## Protein content of NANOG-FKBP knock-in mouse embryonic stem cells treated with DMSO [1-292 of 4676]

These mouse embryonic stem cells carry an FKBP(F36V) degron fused to both copies of the endogenous Nanog gene. The degron allows rapid proteasomal removal of NANOG, a core pluripotency transcription factor, when dTAG-13 is added. This sample is the DMSO vehicle control, grown in serum-free 2i/LIF medium and analysed whole by label-free mass spectrometry.

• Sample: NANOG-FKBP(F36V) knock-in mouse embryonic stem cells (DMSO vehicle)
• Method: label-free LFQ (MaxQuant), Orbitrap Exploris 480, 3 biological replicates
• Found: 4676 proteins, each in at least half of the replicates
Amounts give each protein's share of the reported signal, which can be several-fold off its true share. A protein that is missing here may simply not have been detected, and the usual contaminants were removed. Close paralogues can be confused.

| gene | accession | name | abundance (%) |
| --- | --- | --- | --- |
| H2bc7/Hist1h2bp/H2bc3/… | P10853 | Histone H2B type 1-F/J/L | 1.4 |
| H2ax | P27661 | Histone H2AX | 1.4 |
| Hist1h2ap/Hist1h2ao/Hist1h2an/… | C0HKE9 | Histone H2A type 1-P | 1.4 |
| Asns | Q61024 | Asparagine synthetase [glutamine-hydrolyzing] | 1.3 |
| H4c1 | P62806 | Histone H4 | 1.2 |
| Eef1a1/Eef1a2 | P10126 | Elongation factor 1-alpha 1 | 1 |
| Gapdh | P16858 | Glyceraldehyde-3-phosphate dehydrogenase | 0.93 |
| Actg1/Actb | P63260 | Actin, cytoplasmic 2 | 0.82 |
| H3c2/H3c1 | P84228 | Histone H3.2 | 0.82 |
| H1-2 | P15864 | Histone H1.2 | 0.73 |
| Hsp90aa1 | P07901 | Heat shock protein HSP 90-alpha | 0.59 |
| Hspa8 | P63017 | Heat shock cognate 71 kDa protein | 0.57 |
| Npm1 | Q61937 | Nucleophosmin | 0.52 |
| Ywhae | P62259 | 14-3-3 protein epsilon | 0.47 |
| Map4 | P27546 | Microtubule-associated protein 4 | 0.45 |
| Hsp90ab1 | P11499 | Heat shock protein HSP 90-beta | 0.43 |
| Tuba1b | P05213 | Tubulin alpha-1B chain | 0.41 |
| Aldoa | P05064 | Fructose-bisphosphate aldolase A | 0.41 |
| Tubb4b/Tubb4a | P68372 | Tubulin beta-4B chain | 0.41 |
| Ptma | P26350 | Prothymosin alpha | 0.4 |
| Eno1 | P17182 | Alpha-enolase | 0.38 |
| H2ac20/Hist2h2aa1 | Q64523 | Histone H2A type 2-C | 0.36 |
| Ppia | P17742 | Peptidyl-prolyl cis-trans isomerase A | 0.33 |
| Rps4x | P62702 | Small ribosomal subunit protein eS4 | 0.33 |
| Rps27a | P62983 | Ubiquitin-ribosomal protein eS31 fusion protein | 0.32 |
| Pkm | P52480 | Pyruvate kinase PKM | 0.32 |
| Rpl5 | P47962 | Large ribosomal subunit protein uL18 | 0.31 |
| Sod1 | P08228 | Superoxide dismutase [Cu-Zn] | 0.31 |
| Prdx1 | P35700 | Peroxiredoxin-1 | 0.3 |
| Rpl13 | P47963 | Large ribosomal subunit protein eL13 | 0.3 |
| Trmt112 | Q9DCG9 | Multifunctional methyltransferase subunit TRM112-like protein | 0.3 |
| Ckb | Q04447 | Creatine kinase B-type | 0.29 |
| Ncl | P09405 | Nucleolin | 0.28 |
| Rplp2 | P99027 | Large ribosomal subunit protein P2 | 0.28 |
| H1-1 | P43275 | Histone H1.1 | 0.28 |
| Set | Q9EQU5 | Protein SET | 0.27 |
| Nme1 | P15532 | Nucleoside diphosphate kinase A | 0.27 |
| Npc2 | Q9Z0J0 | NPC intracellular cholesterol transporter 2 | 0.27 |
| Rps2 | P25444 | Small ribosomal subunit protein uS5 | 0.27 |
| Rpl19 | P84099 | Large ribosomal subunit protein eL19 | 0.26 |
| Hnrnpa3 | Q8BG05 | Heterogeneous nuclear ribonucleoprotein A3 | 0.25 |
| Rpl7 | P14148 | Large ribosomal subunit protein uL30 | 0.25 |
| Rps28 | P62858 | Small ribosomal subunit protein eS28 | 0.25 |
| Eef2 | P58252 | Elongation factor 2 | 0.25 |
| Rps19 | Q9CZX8 | Small ribosomal subunit protein eS19 | 0.24 |
| Rps18 | P62270 | Small ribosomal subunit protein uS13 | 0.24 |
| Hnrnpa2b1 | O88569 | Heterogeneous nuclear ribonucleoproteins A2/B1 | 0.24 |
| Rpsa | P14206 | Small ribosomal subunit protein uS2 | 0.24 |
| Septin1 | P42209 | Septin-1 | 0.24 |
| Rps3a | P97351 | Small ribosomal subunit protein eS1 | 0.23 |
| Hspe1 | Q64433 | 10 kDa heat shock protein, mitochondrial | 0.23 |
| Eif4a1 | P60843 | Eukaryotic initiation factor 4A-I | 0.23 |
| Rpl27 | P61358 | Large ribosomal subunit protein eL27 | 0.23 |
| Ran | P62827 | GTP-binding nuclear protein Ran | 0.23 |
| Eif5a | P63242 | Eukaryotic translation initiation factor 5A-1 | 0.23 |
| Ldha | P06151 | L-lactate dehydrogenase A chain | 0.22 |
| Pgam1 | Q9DBJ1 | Phosphoglycerate mutase 1 | 0.22 |
| Pgk1 | P09411 | Phosphoglycerate kinase 1 | 0.22 |
| Ywhaz | P63101 | 14-3-3 protein zeta/delta | 0.22 |
| Gatad2a | Q8CHY6 | Transcriptional repressor p66 alpha | 0.22 |
| Txn | P10639 | Thioredoxin | 0.22 |
| Slc25a5 | P51881 | ADP/ATP translocase 2 | 0.22 |
| Rps9 | Q6ZWN5 | Small ribosomal subunit protein uS4 | 0.22 |
| Serbp1 | Q9CY58 | SERPINE1 mRNA-binding protein 1 | 0.22 |
| Hmgb2 | P30681 | High mobility group protein B2 | 0.21 |
| H1-3 | P43277 | Histone H1.3 | 0.21 |
| Rps26 | P62855 | Small ribosomal subunit protein eS26 | 0.21 |
| Tpt1 | P63028 | Translationally-controlled tumor protein | 0.21 |
| Rpl12 | P35979 | Large ribosomal subunit protein uL11 | 0.21 |
| H1-5 | P43276 | Histone H1.5 | 0.21 |
| Rps20 | P60867 | Small ribosomal subunit protein uS10 | 0.21 |
| Rpl13a | P19253 | Large ribosomal subunit protein uL13 | 0.2 |
| Hmga1 | P17095 | High mobility group protein HMG-I/HMG-Y | 0.2 |
| Rps3 | P62908 | Small ribosomal subunit protein uS3 | 0.2 |
| Rpl31 | P62900 | Large ribosomal subunit protein eL31 | 0.2 |
| Pds5a | Q6A026 | Sister chromatid cohesion protein PDS5 homolog A | 0.2 |
| Rpl6 | P47911 | Large ribosomal subunit protein eL6 | 0.2 |
| Trim28 | Q62318 | Transcription intermediary factor 1-beta | 0.2 |
| Eras | Q7TN89 | GTPase ERas | 0.2 |
| Tubb5 | P99024 | Tubulin beta-5 chain | 0.19 |
| Hspd1 | P63038 | 60 kDa heat shock protein, mitochondrial | 0.19 |
| Rpl23a | P62751 | Large ribosomal subunit protein uL23 | 0.19 |
| Rpl3 | P27659 | Large ribosomal subunit protein uL3 | 0.19 |
| Anp32a | O35381 | Acidic leucine-rich nuclear phosphoprotein 32 family member A | 0.19 |
| Rpl21 | O09167 | Large ribosomal subunit protein eL21 | 0.19 |
| Hnrnpa1 | P49312 | Heterogeneous nuclear ribonucleoprotein A1 | 0.19 |
| Rpl10a | P53026 | Large ribosomal subunit protein uL1 | 0.19 |
| Rps16 | P14131 | Small ribosomal subunit protein uS9 | 0.19 |
| Atp5f1a | Q03265 | ATP synthase F(1) complex subunit alpha, mitochondrial | 0.19 |
| Rpl18 | P35980 | Large ribosomal subunit protein eL18 | 0.19 |
| Rpl32 | P62911 | Large ribosomal subunit protein eL32 | 0.19 |
| Rps8 | P62242 | Small ribosomal subunit protein eS8 | 0.18 |
| Rpl26 | P61255 | Large ribosomal subunit protein uL24 | 0.18 |
| Rps17 | P63276 | Small ribosomal subunit protein eS17 | 0.18 |
| Rps15a | P62245 | Small ribosomal subunit protein uS8 | 0.18 |
| Cct6a | P80317 | T-complex protein 1 subunit zeta | 0.18 |
| Rps15 | P62843 | Small ribosomal subunit protein uS19 | 0.18 |
| Rpl7a | P12970 | Large ribosomal subunit protein eL8 | 0.18 |
| Rps6 | P62754 | Small ribosomal subunit protein eS6 | 0.18 |
| Rpl14 | Q9CR57 | Large ribosomal subunit protein eL14 | 0.18 |
| Nme2 | Q01768 | Nucleoside diphosphate kinase B | 0.18 |
| Cfl1 | P18760 | Cofilin-1 | 0.18 |
| Rpl24 | Q8BP67 | Large ribosomal subunit protein eL24 | 0.17 |
| Tpm3 | P21107 | Tropomyosin alpha-3 chain | 0.17 |
| Rps14 | P62264 | Small ribosomal subunit protein uS11 | 0.17 |
| Rpl8 | P62918 | Large ribosomal subunit protein uL2 | 0.17 |
| Rps13 | P62301 | Small ribosomal subunit protein uS15 | 0.17 |
| Hnrnpk | P61979 | Heterogeneous nuclear ribonucleoprotein K | 0.17 |
| Eef1g | Q9D8N0 | Elongation factor 1-gamma | 0.17 |
| Hnrnpu | Q8VEK3 | Heterogeneous nuclear ribonucleoprotein U | 0.17 |
| Rpl35 | Q6ZWV7 | Large ribosomal subunit protein uL29 | 0.16 |
| Rps25 | P62852 | Small ribosomal subunit protein eS25 | 0.16 |
| Atp5f1b | P56480 | ATP synthase F(1) complex catalytic subunit beta, mitochondrial | 0.16 |
| Fkbp3 | Q62446 | Peptidyl-prolyl cis-trans isomerase FKBP3 | 0.16 |
| Rpl11 | Q9CXW4 | Large ribosomal subunit protein uL5 | 0.16 |
| Rpl18a | P62717 | Large ribosomal subunit protein eL20 | 0.16 |
| Rpl15 | Q9CZM2 | Large ribosomal subunit protein eL15 | 0.16 |
| Hmgb1 | P63158 | High mobility group protein B1 | 0.16 |
| Hspa9 | P38647 | Stress-70 protein, mitochondrial | 0.16 |
| Hnrnpf | Q9Z2X1 | Heterogeneous nuclear ribonucleoprotein F | 0.16 |
| Hnrnpc | Q9Z204 | Heterogeneous nuclear ribonucleoproteins C1/C2 | 0.16 |
| Rpl10 | Q6ZWV3 | Large ribosomal subunit protein uL16 | 0.15 |
| H2az2/H2az1 | Q3THW5 | Histone H2A.V | 0.15 |
| Rps10 | P63325 | Small ribosomal subunit protein eS10 | 0.15 |
| Rpl22 | P67984 | Large ribosomal subunit protein eL22 | 0.15 |
| Sumo2 | P61957 | Small ubiquitin-related modifier 2 | 0.15 |
| Rack1 | P68040 | Small ribosomal subunit protein RACK1 | 0.15 |
| Rpl35a | O55142 | Large ribosomal subunit protein eL33 | 0.15 |
| Rpl4 | Q9D8E6 | Large ribosomal subunit protein uL4 | 0.15 |
| Rps7 | P62082 | Small ribosomal subunit protein eS7 | 0.15 |
| Gsta4 | P24472 | Glutathione S-transferase A4 | 0.15 |
| Tln2 | Q71LX4 | Talin-2 | 0.15 |
| Ywhag | P61982 | 14-3-3 protein gamma | 0.14 |
| Mybbp1a | Q7TPV4 | Myb-binding protein 1A | 0.14 |
| Rpl28 | P41105 | Large ribosomal subunit protein eL28 | 0.14 |
| Rpl36a | P83882 | Large ribosomal subunit protein eL42 | 0.14 |
| Rps21 | Q9CQR2 | Small ribosomal subunit protein eS21 | 0.14 |
| Tpi1 | P17751 | Triosephosphate isomerase | 0.14 |
| Rpl36 | P47964 | Large ribosomal subunit protein eL36 | 0.14 |
| Rpl17 | Q9CPR4 | Large ribosomal subunit protein uL22 | 0.14 |
| Rps11 | P62281 | Small ribosomal subunit protein uS17 | 0.14 |
| Eef1d | P57776 | Elongation factor 1-delta | 0.14 |
| Rpl30 | P62889 | Large ribosomal subunit protein eL30 | 0.13 |
| Tdh | Q8K3F7 | L-threonine 3-dehydrogenase, mitochondrial | 0.13 |
| Hnrnpm | Q9D0E1 | Heterogeneous nuclear ribonucleoprotein M | 0.13 |
| Ahcy | P50247 | Adenosylhomocysteinase | 0.13 |
| Ptbp3 | Q8BHD7 | Polypyrimidine tract-binding protein 3 | 0.13 |
| Rpl34 | Q9D1R9 | Large ribosomal subunit protein eL34 | 0.13 |
| Hnrnpab | Q99020 | Heterogeneous nuclear ribonucleoprotein A/B | 0.13 |
| Ranbp1 | P34022 | Ran-specific GTPase-activating protein | 0.13 |
| Cct8 | P42932 | T-complex protein 1 subunit theta | 0.13 |
| Hnrnpd | Q60668 | Heterogeneous nuclear ribonucleoprotein D0 | 0.13 |
| Rpl29 | P47915 | Large ribosomal subunit protein eL29 | 0.13 |
| Rplp0 | P14869 | Large ribosomal subunit protein uL10 | 0.13 |
| Actbl2 | Q8BFZ3 | Beta-actin-like protein 2 | 0.13 |
| Calr | P14211 | Calreticulin | 0.13 |
| Pfn1 | P62962 | Profilin-1 | 0.13 |
| Prdx4 | O08807 | Peroxiredoxin-4 | 0.13 |
| Pa2g4 | P50580 | Proliferation-associated protein 2G4 | 0.13 |
| Rpl39 | P62892 | Large ribosomal subunit protein eL39 | 0.13 |
| Rps27 | Q6ZWU9 | Small ribosomal subunit protein eS27 | 0.12 |
| Hspa5 | P20029 | Endoplasmic reticulum chaperone BiP | 0.12 |
| Hspb1 | P14602 | Heat shock protein beta-1 | 0.12 |
| Rps23 | P62267 | Small ribosomal subunit protein uS12 | 0.12 |
| Lrrc40 | Q9CRC8 | Leucine-rich repeat-containing protein 40 | 0.12 |
| Rpl27a | P14115 | Large ribosomal subunit protein uL15 | 0.12 |
| Rps12 | P63323 | Small ribosomal subunit protein eS12 | 0.12 |
| Lmnb1 | P14733 | Lamin-B1 | 0.12 |
| Tbrg4 | Q91YM4 | FAST kinase domain-containing protein 4 | 0.12 |
| Srsf2 | Q62093 | Serine/arginine-rich splicing factor 2 | 0.12 |
| Ddx5 | Q61656 | Probable ATP-dependent RNA helicase DDX5 | 0.12 |
| Pdia3 | P27773 | Protein disulfide-isomerase A3 | 0.12 |
| Hsp90b1 | P08113 | Endoplasmin | 0.12 |
| Cct2 | P80314 | T-complex protein 1 subunit beta | 0.12 |
| Tkt | P40142 | Transketolase | 0.12 |
| Kyat3 | Q71RI9 | Kynurenine--oxoglutarate transaminase 3 | 0.12 |
| Stmn1 | P54227 | Stathmin | 0.11 |
| Dst | Q91ZU6 | Dystonin | 0.11 |
| Rcc2 | Q8BK67 | Protein RCC2 | 0.11 |
| Lap3 | Q9CPY7 | Cytosol aminopeptidase | 0.11 |
| Taldo1 | Q93092 | Transaldolase | 0.11 |
| Park7 | Q99LX0 | Parkinson disease protein 7 homolog | 0.11 |
| Fus | P56959 | RNA-binding protein FUS | 0.11 |
| Arhgdia | Q99PT1 | Rho GDP-dissociation inhibitor 1 | 0.11 |
| Actn1 | Q7TPR4 | Alpha-actinin-1 | 0.11 |
| Actn4 | P57780 | Alpha-actinin-4 | 0.11 |
| Naca | P70670 | Nascent polypeptide-associated complex subunit alpha, muscle-specific form | 0.11 |
| Vdac1 | Q60932 | Non-selective voltage-gated ion channel VDAC1 | 0.11 |
| Pcna | P17918 | Proliferating cell nuclear antigen | 0.11 |
| Psma2 | P49722 | Proteasome subunit alpha type-2 | 0.11 |
| Rpl23 | P62830 | Large ribosomal subunit protein uL14 | 0.1 |
| Rps5 | P97461 | Small ribosomal subunit protein uS7 | 0.1 |
| Slc25a3 | Q8VEM8 | Solute carrier family 25 member 3 | 0.1 |
| Ybx1 | P62960 | Y-box-binding protein 1 | 0.1 |
| Lire1 | P11260 | LINE-1 retrotransposable element ORF1 protein | 0.1 |
| Actc1/Acta1/Actg2/… | P68033 | Actin, alpha cardiac muscle 1 | 0.1 |
| Hspa4 | Q61316 | Heat shock 70 kDa protein 4 | 0.1 |
| Cct4 | P80315 | T-complex protein 1 subunit delta | 0.1 |
| Cct7 | P80313 | T-complex protein 1 subunit eta | 0.099 |
| Stip1 | Q60864 | Stress-induced-phosphoprotein 1 | 0.099 |
| Ywhaq | P68254 | 14-3-3 protein theta | 0.099 |
| Alyref | O08583 | THO complex subunit 4 | 0.097 |
| Fkbp4 | P30416 | Peptidyl-prolyl cis-trans isomerase FKBP4 | 0.097 |
| Sfpq | Q8VIJ6 | Splicing factor, proline- and glutamine-rich | 0.096 |
| Calm3/Calm2/Calm1/… | P0DP28 | Calmodulin-3 | 0.096 |
| P4hb | P09103 | Protein disulfide-isomerase | 0.096 |
| Fhip2a | Q8CDM8 | FHF complex subunit HOOK interacting protein 2A | 0.096 |
| Cbx3 | P23198 | Chromobox protein homolog 3 | 0.095 |
| Adh5 | P28474 | Alcohol dehydrogenase class-3 | 0.095 |
| Vdac2 | Q60930 | Non-selective voltage-gated ion channel VDAC2 | 0.094 |
| Pcbp2 | Q61990 | Poly(rC)-binding protein 2 | 0.094 |
| Mdh2 | P08249 | Malate dehydrogenase, mitochondrial | 0.093 |
| Fbl | P35550 | rRNA 2'-O-methyltransferase fibrillarin | 0.093 |
| Prdx2 | Q61171 | Peroxiredoxin-2 | 0.093 |
| Parp1 | P11103 | Poly [ADP-ribose] polymerase 1 | 0.093 |
| Ezr | P26040 | Ezrin | 0.093 |
| Pkp4 | Q68FH0 | Plakophilin-4 | 0.092 |
| Tcp1 | P11983 | T-complex protein 1 subunit alpha | 0.092 |
| Ftl1 | P29391 | Ferritin light chain 1 | 0.092 |
| Cct5 | P80316 | T-complex protein 1 subunit epsilon | 0.091 |
| Rps29 | P62274 | Small ribosomal subunit protein uS14 | 0.091 |
| Fscn1 | Q61553 | Fascin | 0.091 |
| Ldhb | P16125 | L-lactate dehydrogenase B chain | 0.09 |
| Cltc | Q68FD5 | Clathrin heavy chain 1 | 0.09 |
| Sfn | O70456 | 14-3-3 protein sigma | 0.089 |
| Ddx39a | Q8VDW0 | ATP-dependent RNA helicase DDX39A | 0.088 |
| Eef1b | O70251 | Elongation factor 1-beta | 0.088 |
| Mt2 | P02798 | Metallothionein-2 | 0.086 |
| Nasp | Q99MD9 | Nuclear autoantigenic sperm protein | 0.086 |
| Hnrnpl | Q8R081 | Heterogeneous nuclear ribonucleoprotein L | 0.086 |
| Kpnb1 | P70168 | Importin subunit beta-1 | 0.085 |
| Pabpc1 | P29341 | Polyadenylate-binding protein 1 | 0.085 |
| Eif2s2 | Q99L45 | Eukaryotic translation initiation factor 2 subunit 2 | 0.085 |
| Snrpd2 | P62317 | Small nuclear ribonucleoprotein Sm D2 | 0.085 |
| Vcp | Q01853 | Transitional endoplasmic reticulum ATPase | 0.084 |
| Nap1l4 | Q78ZA7 | Nucleosome assembly protein 1-like 4 | 0.084 |
| Igf2bp1 | O88477 | Insulin-like growth factor 2 mRNA-binding protein 1 | 0.084 |
| Ddx3x | Q62167 | ATP-dependent RNA helicase DDX3X | 0.084 |
| Dars1 | Q922B2 | Aspartate--tRNA ligase, cytoplasmic | 0.084 |
| Mcm2 | P97310 | DNA replication licensing factor MCM2 | 0.083 |
| Eif2s3x | Q9Z0N1 | Eukaryotic translation initiation factor 2 subunit 3, X-linked | 0.082 |
| Got2 | P05202 | Aspartate aminotransferase, mitochondrial | 0.082 |
| Bcat1 | P24288 | Branched-chain-amino-acid aminotransferase, cytosolic | 0.081 |
| Ppp1ca | P62137 | Serine/threonine-protein phosphatase PP1-alpha catalytic subunit | 0.081 |
| Srsf6 | Q3TWW8 | Serine/arginine-rich splicing factor 6 | 0.08 |
| Shmt2 | Q9CZN7 | Serine hydroxymethyltransferase, mitochondrial | 0.08 |
| Nop56 | Q9D6Z1 | Nucleolar protein 56 | 0.08 |
| Psat1 | Q99K85 | Phosphoserine aminotransferase | 0.079 |
| Impdh2 | P24547 | Inosine-5'-monophosphate dehydrogenase 2 | 0.079 |
| Khsrp | Q3U0V1 | Far upstream element-binding protein 2 | 0.079 |
| H1-4 | P43274 | Histone H1.4 | 0.079 |
| Rbmxl1 | Q91VM5 | RNA binding motif protein, X-linked-like-1 | 0.078 |
| Pebp1 | P70296 | Phosphatidylethanolamine-binding protein 1 | 0.078 |
| Gars1 | Q9CZD3 | Glycine--tRNA ligase | 0.078 |
| Pcbp1 | P60335 | Poly(rC)-binding protein 1 | 0.078 |
| Hint1 | P70349 | Adenosine 5'-monophosphoramidase HINT1 | 0.077 |
| Ywhab | Q9CQV8 | 14-3-3 protein beta/alpha | 0.076 |
| Gpi | P06745 | Glucose-6-phosphate isomerase | 0.076 |
| Psmd2 | Q8VDM4 | 26S proteasome non-ATPase regulatory subunit 2 | 0.075 |
| Mdh1 | P14152 | Malate dehydrogenase, cytoplasmic | 0.075 |
| Plin3 | Q9DBG5 | Perilipin-3 | 0.075 |
| Cul4a | Q3TCH7 | Cullin-4A | 0.075 |
| Paics | Q9DCL9 | Bifunctional phosphoribosylaminoimidazole carboxylase/phosphoribosylaminoimidazole succinocarboxamide synthetase | 0.075 |
| Cct3 | P80318 | T-complex protein 1 subunit gamma | 0.074 |
| Rab6a | P35279 | Ras-related protein Rab-6A | 0.074 |
| Phb2 | O35129 | Prohibitin-2 | 0.074 |
| Vim | P20152 | Vimentin | 0.074 |
| Adam24 | Q9R160 | Disintegrin and metalloproteinase domain-containing protein 24 | 0.073 |
| Smc4 | Q8CG47 | Structural maintenance of chromosomes protein 4 | 0.073 |
| Ptges3 | Q9R0Q7 | Prostaglandin E synthase 3 | 0.073 |
| Psma5 | Q9Z2U1 | Proteasome subunit alpha type-5 | 0.072 |
| Sub1 | P11031 | Activated RNA polymerase II transcriptional coactivator p15 | 0.072 |
| Rpl9 | P51410 | Large ribosomal subunit protein uL6 | 0.072 |
| Tardbp | Q921F2 | TAR DNA-binding protein 43 | 0.072 |
| Tra2b | P62996 | Transformer-2 protein homolog beta | 0.072 |
| G3bp1 | P97855 | Ras GTPase-activating protein-binding protein 1 | 0.072 |
| Tubb2b | Q9CWF2 | Tubulin beta-2B chain | 0.072 |
| Dstn | Q9R0P5 | Destrin | 0.071 |
| Usp7 | Q6A4J8 | Ubiquitin carboxyl-terminal hydrolase 7 | 0.071 |
| Phb1 | P67778 | Prohibitin 1 | 0.07 |
| Gdi2 | Q61598 | Rab GDP dissociation inhibitor beta | 0.07 |
| Rps24 | P62849 | Small ribosomal subunit protein eS24 | 0.07 |
| Mcm7 | Q61881 | DNA replication licensing factor MCM7 | 0.07 |
| Upp1 | P52624 | Uridine phosphorylase 1 | 0.07 |
| Uba2 | Q9Z1F9 | SUMO-activating enzyme subunit 2 | 0.07 |
| Ube2d3 | P61079 | Ubiquitin-conjugating enzyme E2 D3 | 0.068 |
| Atp5pd | Q9DCX2 | ATP synthase peripheral stalk subunit d, mitochondrial | 0.067 |
| Psmc2 | P46471 | 26S proteasome regulatory subunit 7 | 0.067 |
| Idh2 | P54071 | Isocitrate dehydrogenase [NADP], mitochondrial | 0.067 |
| Ppp2r1a | Q76MZ3 | Serine/threonine-protein phosphatase 2A 65 kDa regulatory subunit A alpha isoform | 0.067 |
| Rab11fip1 | Q9D620 | Rab11 family-interacting protein 1 | 0.067 |
| Uba1 | Q02053 | Ubiquitin-like modifier-activating enzyme 1 | 0.066 |

Histones, translation factors, glycolytic enzymes, chaperones and ribosomal subunits dominate the most abundant proteins. This pattern is expected for a proliferating, chromatin-rich stem cell.